Title: Phosphoproteome of quiescent primary mouse lung fibroblasts adapted for two weeks to hyperosmotic medium [1-162 of 1623]

Confluent primary mouse lung fibroblasts were kept for two weeks at 37 °C in medium raised to 450 mOsm/l with sucrose, and phosphopeptides enriched on titanium dioxide were compared with those from cells in 350 mOsm/l medium. The study proposed that phosphorylation of intrinsically disordered protein regions helps tune the formation of biomolecular condensates, which bind or release cellular water.

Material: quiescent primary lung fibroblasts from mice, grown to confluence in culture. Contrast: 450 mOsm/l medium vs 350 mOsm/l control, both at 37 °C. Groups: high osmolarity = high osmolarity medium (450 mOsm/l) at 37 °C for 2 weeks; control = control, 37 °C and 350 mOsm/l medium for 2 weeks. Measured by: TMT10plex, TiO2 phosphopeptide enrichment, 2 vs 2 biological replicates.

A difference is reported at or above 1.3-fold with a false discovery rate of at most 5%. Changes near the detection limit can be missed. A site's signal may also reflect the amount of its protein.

Of 12024 phosphorylation sites tested, 868 were higher and 755 lower in “high osmolarity” than in “control”.

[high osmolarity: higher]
* Zfp36l1 S54 (Zinc finger protein 36, C3H1 type-like 1) [P23950]; 4.1×, 2/2 agree
* Slc15a4 S299 (Solute carrier family 15 member 4) [Q91W98]; 4×, 2/2 agree
* Pfkfb3 S461 (6-phosphofructo-2-kinase/fructose-2,6-biphosphatase 3) [A2AUP3]; 3.6×, 2/2 agree
* Layn S299 (Layilin) [Q8C351]; 3.6×, 2/2 agree
* Slc38a1 S52 (Sodium-coupled neutral amino acid symporter 1) [Q8K2P7]; 3.5×, 2/2 agree
* Zfp36l1 S92 (Zinc finger protein 36, C3H1 type-like 1) [P23950]; 3.4×, 2/2 agree
* Pbxip1 S164 (Pre-B-cell leukemia transcription factor-interacting protein 1) [Q3TVI8]; 3.2×, 2/2 agree
* Pfkfb3 S478 (6-phosphofructo-2-kinase/fructose-2,6-biphosphatase 3) [A2AUP3]; 3.2×, 2/2 agree
* Slc7a2 S645 (Cationic amino acid transporter 2) [P18581]; 3.1×, 2/2 agree
* Hspa4l S579 (Heat shock 70 kDa protein 4L) [P48722]; 3.1×, 2/2 agree
* Ndrg1 S352 (Protein NDRG1) [Q62433]; 3.1×, 2/2 agree
* Slc38a1 T54 (Sodium-coupled neutral amino acid symporter 1) [Q8K2P7]; 2.9×, 2/2 agree
* Saysd1 S16 (SAYSvFN domain-containing protein 1) [Q8K190]; 2.9×, 2/2 agree
* Basp1 S160 (Brain acid soluble protein 1) [Q91XV3]; 2.8×, 2/2 agree
* Dclk1 S330 (Serine/threonine-protein kinase DCLK1) [Q9JLM8]; 2.8×, 2/2 agree
* Dclk1 S332 and/or S337 (Serine/threonine-protein kinase DCLK1) [Q9JLM8]; 2.6×, 2/2 agree
* Spg21 S304 (Maspardin) [Q9CQC8]; 2.6×, 2/2 agree
* Slc4a4 T254 (Electrogenic sodium bicarbonate cotransporter 1) [O88343]; 2.6×, 2/2 agree
* Cnpy4 S64 (Protein canopy homolog 4) [Q8BQ47]; 2.6×, 2/2 agree
* Pfkfb3 T471 (6-phosphofructo-2-kinase/fructose-2,6-biphosphatase 3) [A2AUP3]; 2.6×, 2/2 agree
* Ahnak S2438 (AHNAK nucleoprotein) [E9Q616]; 2.6×, 2/2 agree
* Slc7a6os S156 (Probable RNA polymerase II nuclear localization protein SLC7A6OS) [Q7TPE5]; 2.6×, 2/2 agree
* Irs2 S1266 (Insulin receptor substrate 2) [P81122]; 2.6×, 2/2 agree
* 1700021K19Rik S351 (Run domain Beclin-1 interacting and cysteine-rich containing protein) [D3Z7B1]; 2.5×, 2/2 agree
* Plxdc2 S507 (Plexin domain-containing protein 2) [Q9DC11]; 2.5×, 2/2 agree
* Nisch T1371 (Nischarin) [Q80TM9]; 2.5×, 2/2 agree
* Hectd1 S1516 (E3 ubiquitin-protein ligase HECTD1) [Q69ZR2]; 2.5×, 2/2 agree
* Rtn1 S352 (Reticulon) [Q8K0T0]; 2.5×, 2/2 agree
* Bcl6 S458 (B-cell lymphoma 6 protein homolog) [P41183]; 2.5×, 2/2 agree
* Slc4a4 S1069 (Electrogenic sodium bicarbonate cotransporter 1) [O88343]; 2.5×, 2/2 agree
* Hectd1 S357 (E3 ubiquitin-protein ligase HECTD1) [Q69ZR2]; 2.4×, 2/2 agree
* Oxr1 S90 (Oxidation resistance protein 1) [Q4KMM3]; 2.4×, 2/2 agree
* Syt17 S114 and/or S115 (Synaptotagmin-17) [Q920M7]; 2.4×, 2/2 agree
* Gys1 S653 (Glycogen [starch] synthase, muscle) [Q9Z1E4]; 2.3×, 2/2 agree
* Gys1 S657 (Glycogen [starch] synthase, muscle) [Q9Z1E4]; 2.3×, 2/2 agree
* Srrm1 T414 (Serine/arginine repetitive matrix protein 1) [Q52KI8]; 2.3×, 2/2 agree
* Tbc1d10b S644 (TBC1 domain family member 10B) [Q8BHL3]; 2.3×, 2/2 agree
* Fsd1 S486 (Fibronectin type III and SPRY domain-containing protein 1) [Q7TPM6]; 2.3×, 2/2 agree
* Ajuba S272 (LIM domain-containing protein ajuba) [Q91XC0]; 2.3×, 2/2 agree
* Itsn1 S334 (Intersectin-1) [Q9Z0R4]; 2.3×, 2/2 agree
* Cavin1 S48 (Caveolae-associated protein 1) [O54724]; 2.3×, 2/2 agree
* Nek1 T817 (Serine/threonine-protein kinase Nek1) [P51954]; 2.3×, 2/2 agree
* Nfat5 S560 (Nuclear factor of activated T-cells 5) [Q9WV30]; 2.3×, 2/2 agree
* Phka2 S735 (Phosphorylase b kinase regulatory subunit alpha, liver isoform) [Q8BWJ3]; 2.3×, 2/2 agree
* Speg S439 (Striated muscle-specific serine/threonine-protein kinase) [Q62407]; 2.3×, 2/2 agree
* Hspa4l S74 (Heat shock 70 kDa protein 4L) [P48722]; 2.3×, 2/2 agree
* Clip1 S347 (CAP-Gly domain-containing linker protein 1) [Q922J3]; 2.3×, 2/2 agree
* Bcl2l13 S387 (Bcl-2-like protein 13) [P59017]; 2.3×, 2/2 agree
* Nav1 S455 (Neuron navigator 1) [Q8CH77]; 2.3×, 2/2 agree
* Plekha2 S401 (Pleckstrin homology domain-containing family A member 2) [Q9ERS5]; 2.2×, 2/2 agree
* Sphk1 S225 (Sphingosine kinase 1) [Q8CI15]; 2.2×, 2/2 agree
* Bcl2l13 T389 (Bcl-2-like protein 13) [P59017]; 2.2×, 2/2 agree
* Cacna1h S541 (Voltage-dependent T-type calcium channel subunit alpha-1H) [O88427]; 2.2×, 2/2 agree
* Basp1 S54 (Brain acid soluble protein 1) [Q91XV3]; 2.2×, 2/2 agree
* Hspa4l T545 (Heat shock 70 kDa protein 4L) [P48722]; 2.2×, 2/2 agree
* Dst S3065 (Dystonin) [Q91ZU6]; 2.2×, 2/2 agree
* Phip S1449 (PH-interacting protein) [Q8VDD9]; 2.2×, 2/2 agree
* Peak1 Y632 (Inactive tyrosine-protein kinase PEAK1) [Q69Z38]; 2.2×, 2/2 agree
* Fyco1 S196 (FYVE and coiled-coil domain-containing protein 1) [Q8VDC1]; 2.2×, 2/2 agree
* Zfp36l2 S57 (mRNA decay activator protein ZFP36L2) [P23949]; 2.2×, 2/2 agree
* Clip2 S974 (CAP-Gly domain-containing linker protein 2) [Q9Z0H8]; 2.2×, 2/2 agree
* Ero1l S106 (ERO1-like protein alpha) [Q4FK57]; 2.2×, 2/2 agree
* Vcl S787 (Vinculin) [Q64727]; 2.2×, 2/2 agree
* Nfat5 S618 (Nuclear factor of activated T-cells 5) [Q9WV30]; 2.2×, 2/2 agree
* Pik3r4 S813 (Phosphoinositide 3-kinase regulatory subunit 4) [Q8VD65]; 2.2×, 2/2 agree
* Cdc42ep3 S134 (Cdc42 effector protein 3) [Q9CQC5]; 2.1×, 2/2 agree
* Clip1 T349 (CAP-Gly domain-containing linker protein 1) [Q922J3]; 2.1×, 2/2 agree
* Npy1r S367 (Neuropeptide Y receptor type 1) [Q04573]; 2.1×, 2/2 agree
* Ctnnal1 S537 (Alpha-catulin) [O88327]; 2.1×, 2/2 agree
* Sord S169 (Sorbitol dehydrogenase) [Q64442]; 2.1×, 2/2 agree
* Aak1 S635 (AP2-associated protein kinase 1) [Q3UHJ0]; 2.1×, 2/2 agree
* Ier3 S31 (Radiation-inducible immediate-early gene IEX-1) [P46694]; 2.1×, 2/2 agree
* Zfp36l1 S192 (Zinc finger protein 36, C3H1 type-like 1) [P23950]; 2.1×, 2/2 agree
* Sufu S301 (Suppressor of fused homolog) [Q9Z0P7]; 2.1×, 2/2 agree
* Rap1a S39 (Ras-related protein Rap-1A) [P62835]; 2.1×, 2/2 agree
* Pdlim5 S228 (PDZ and LIM domain protein 5) [Q8CI51]; 2.1×, 2/2 agree
* Slc4a10 S238 (Anion exchange protein) [Q5DTL9]; 2.1×, 2/2 agree
* Tns2 S825 (Tensin-2) [Q8CGB6]; 2.1×, 2/2 agree
* Tsc22d2 S587 (TSC22 domain family protein 2) [E9Q7M2]; 2.1×, 2/2 agree
* Cep170 S1048 (Centrosomal protein of 170 kDa) [Q6A065]; 2.1×, 2/2 agree
* Prr15 S107 (Proline-rich protein 15) [Q9D1T5]; 2.1×, 2/2 agree

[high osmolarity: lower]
* Golm1 Y332 (Golgi membrane protein 1) [Q91XA2]; 4.6×, 2/2 agree
* Ckap2 T603 (Cytoskeleton-associated protein 2) [Q3V1H1]; 4.1×, 2/2 agree
* Rrs1 S56 (Ribosome biogenesis regulatory protein homolog) [Q9CYH6]; 4.1×, 2/2 agree
* Ddit3 S84 (DNA damage-inducible transcript 3 protein) [D3YX14]; 4×, 2/2 agree
* Mcm2 S27 (DNA helicase) [P97310]; 3.9×, 2/2 agree
* Golm1 S319 (Golgi membrane protein 1) [Q91XA2]; 3.9×, 2/2 agree
* Golm1 S341 (Golgi membrane protein 1) [Q91XA2]; 3.8×, 2/2 agree
* Zfp518b T275 (Zinc finger protein 518B) [J3QPN0]; 3.3×, 2/2 agree
* Hmgn1 S20 and/or S24 (Non-histone chromosomal protein HMG-14) [P18608]; 3.2×, 2/2 agree
* Lmna S12 (Prelamin-A/C) [P48678]; 3.2×, 2/2 agree
* Dync1li2 S391 (Cytoplasmic dynein 1 light intermediate chain 2) [Q6PDL0]; 3.1×, 2/2 agree
* Mcm2 S41 (DNA helicase) [P97310]; 3.1×, 2/2 agree
* Atp6v1h Y388 (V-type proton ATPase subunit H) [Q8BVE3]; 3.1×, 2/2 agree
* Sub1 S19 (Activated RNA polymerase II transcriptional coactivator p15) [P11031]; 3.1×, 2/2 agree
* Bri3bp S250 (BRI3-binding protein) [Q8BXV2]; 2.9×, 2/2 agree
* H1-4 T35 (Histone H1.4) [P43274]; 2.8×, 2/2 agree
* Mcm3 S681 (DNA helicase) [P25206]; 2.8×, 2/2 agree
* Ppp1r12a S365 (Protein phosphatase 1 regulatory subunit 12A) [Q9DBR7]; 2.7×, 2/2 agree
* Sqstm1 S152 (Sequestosome-1) [Q64337]; 2.7×, 2/2 agree
* Mcm3 S672 (DNA helicase) [P25206]; 2.7×, 2/2 agree
* Copa S402 (Coatomer subunit alpha) [Q8CIE6]; 2.7×, 2/2 agree
* Flnb S983 (Filamin-B) [Q80X90]; 2.6×, 2/2 agree
* Stmn1 S25 (Stathmin) [P54227]; 2.6×, 2/2 agree
* Calr S53 (Calreticulin) [P14211]; 2.6×, 2/2 agree
* Lmnb1 S394 (Lamin-B1) [P14733]; 2.6×, 2/2 agree
* Tmem57 S218 (Macoilin) [Q80YA4]; 2.6×, 2/2 agree
* Npm1 Y67 (Nucleophosmin) [Q61937]; 2.6×, 2/2 agree
* Pdia6 S428 (Protein disulfide-isomerase A6) [Q922R8]; 2.5×, 2/2 agree
* H1-4 S36 (Histone H1.4) [P43274]; 2.5×, 2/2 agree
* Pnisr T410 (Arginine/serine-rich protein PNISR) [A2AJT4]; 2.5×, 2/2 agree
* R3hdm1 S187 (R3hdm1 protein) [B9EHE8]; 2.5×, 2/2 agree
* Hsp90b1 S306 (Endoplasmin) [P08113]; 2.5×, 2/2 agree
* Vps37d S15 (Vacuolar protein sorting-associated protein 37D) [Q810I0]; 2.4×, 2/2 agree
* Spp1 S271 (Osteopontin) [P10923]; 2.4×, 2/2 agree
* Ube2e2 S11 (Ubiquitin-conjugating enzyme E2 E2) [Q91W82]; 2.4×, 2/2 agree
* Flnc S1528 (Filamin-C) [Q8VHX6]; 2.4×, 2/2 agree
* Cdk1 Y15 (Cyclin-dependent kinase 1) [P11440]; 2.3×, 2/2 agree
* Ciz1 S174 (Cip1-interacting zinc-finger protein) [Q70KX6]; 2.3×, 2/2 agree
* Sgo2a S253 (Shugoshin 2A) [Q7TSY8]; 2.3×, 2/2 agree
* Mki67 S337 (Proliferation marker protein Ki-67) [E9PVX6]; 2.3×, 2/2 agree
* H1-2 S36 (Histone H1.2) [P15864]; 2.3×, 2/2 agree
* Ddit3 S78 (DNA damage-inducible transcript 3 protein) [D3YX14]; 2.3×, 2/2 agree
* Flnb S1505 (Filamin-B) [Q80X90]; 2.3×, 2/2 agree
* Fyn S21 (Non-specific protein-tyrosine kinase) [P39688]; 2.3×, 2/2 agree
* Brwd1 S1756 (Bromodomain and WD repeat-containing protein 1) [Q921C3]; 2.3×, 2/2 agree
* Slc38a10 S608 (Putative sodium-coupled neutral amino acid transporter 10) [Q5I012]; 2.3×, 2/2 agree
* Slc38a10 S441 (Putative sodium-coupled neutral amino acid transporter 10) [Q5I012]; 2.3×, 2/2 agree
* Emc4 S56 (ER membrane protein complex subunit 4) [Q9CZX9]; 2.2×, 2/2 agree
* Mtdh S565 (Protein LYRIC) [Q80WJ7]; 2.2×, 2/2 agree
* Spp1 S234 (Osteopontin) [P10923]; 2.2×, 2/2 agree
* Anln S653 (Anillin) [Q8K298]; 2.2×, 2/2 agree
* Ptbp1 S457 (Polypyrimidine tract-binding protein 1) [P17225]; 2.2×, 2/2 agree
* Ncl S403 (Nucleolin) [P09405]; 2.2×, 2/2 agree
* Bclaf1 T305 (Bcl-2-associated transcription factor 1) [Q8K019]; 2.2×, 2/2 agree
* Ivl T200 (Involucrin) [P48997]; 2.2×, 2/2 agree
* Des S68 (Desmin) [P31001]; 2.2×, 2/2 agree
* Ddit3 S81 (DNA damage-inducible transcript 3 protein) [D3YX14]; 2.2×, 2/2 agree
* Ccdc120 S283 (Coiled-coil domain-containing protein 120) [A2AEV7]; 2.2×, 2/2 agree
* Larp7 T335 (La-related protein 7) [Q05CL8]; 2.2×, 2/2 agree
* Spp1 S243 (Osteopontin) [P10923]; 2.2×, 2/2 agree
* Mki67 S125 and/or S128 (Proliferation marker protein Ki-67) [E9PVX6]; 2.2×, 2/2 agree
* Tax1bp3 S61 (Tax1-binding protein 3) [Q9DBG9]; 2.2×, 2/2 agree
* Trmt1l Y129 and/or S130 (tRNA (guanine(27)-N(2))-dimethyltransferase) [A2RSY6]; 2.2×, 2/2 agree
* Hnrnpk S216 (Heterogeneous nuclear ribonucleoprotein K) [P61979]; 2.2×, 2/2 agree
* Pex19 S35 (Peroxisomal biogenesis factor 19) [Q8VCI5]; 2.2×, 2/2 agree
* Ptpn21 S822 (Protein-tyrosine-phosphatase) [Q62136]; 2.1×, 2/2 agree
* Mapk8ip1 Y152 (C-Jun-amino-terminal kinase-interacting protein 1) [Q9WVI9]; 2.1×, 2/2 agree
* Ddr2 S461 (Discoidin domain-containing receptor 2) [Q62371]; 2.1×, 2/2 agree
* Atrip S97 (ATR-interacting protein) [Q8BMG1]; 2.1×, 2/2 agree
* Map1b S2267 (Microtubule-associated protein 1B) [P14873]; 2.1×, 2/2 agree
* Npm1 S70 (Nucleophosmin) [Q61937]; 2.1×, 2/2 agree
* Tln1 S1201 (Talin-1) [P26039]; 2.1×, 2/2 agree
* Map7d1 S95 (MAP7 domain-containing protein 1) [A2AJI0]; 2.1×, 2/2 agree
* Sub1 S17 (Activated RNA polymerase II transcriptional coactivator p15) [P11031]; 2.1×, 2/2 agree
* Mettl22 S120 (Methyltransferase-like protein 22) [Q8R1C6]; 2.1×, 2/2 agree
* Dpysl3 S472 (Dihydropyrimidinase-related protein 3) [Q62188]; 2.1×, 2/2 agree
* Trim56 S376 (E3 ubiquitin-protein ligase TRIM56) [Q80VI1]; 2.1×, 2/2 agree
* Vcan S2589 (Versican core protein) [Q62059]; 2.1×, 2/2 agree
* Rprd2 T376 (Regulation of nuclear pre-mRNA domain-containing protein 2) [Q6NXI6]; 2.1×, 2/2 agree
* Zc2hc1a T243 (Zinc finger C2HC domain-containing protein 1A) [Q8BJH1]; 2.1×, 2/2 agree
* Spp1 S228 (Osteopontin) [P10923]; 2.1×, 2/2 agree

Phosphosite levels here are normalised to the amount of each protein, yet some changes still track the protein itself: PFKFB3, ZFP36L1 and SLC15A4 sites rise, as do these proteins, and the DDIT3 site falls with DDIT3. Sites on the amino acid transporters SLC38A1 and SLC7A2 and on NDRG1 are higher. Sites on DNA replication and chromatin proteins, including MCM2, MCM3, TOP2A, histone H1.4 and HMGN1, are lower.